Xylanase inhibitor protein 2 (Chib3H-h) in Zea mays

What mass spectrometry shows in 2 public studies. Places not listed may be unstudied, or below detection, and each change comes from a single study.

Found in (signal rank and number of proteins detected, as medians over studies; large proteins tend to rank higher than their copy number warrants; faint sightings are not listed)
- root — #1200 of 5200 (1 study)

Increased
- callus induced in culture from immature zygotic embryos of maize Tuxpeño VS-535 vs immature zygotic embryos of maize Tuxpeño VS-535; callus induced from immature embryo (one month) vs immature embryo: quantified only in Callus from immature (n=3)
- callus induced in culture from mature zygotic embryos of maize Tuxpeño VS-535 vs mature zygotic embryos of maize Tuxpeño VS-535; callus induced from mature embryo (one month) vs mature embryo: quantified only in Callus from mature (n=3)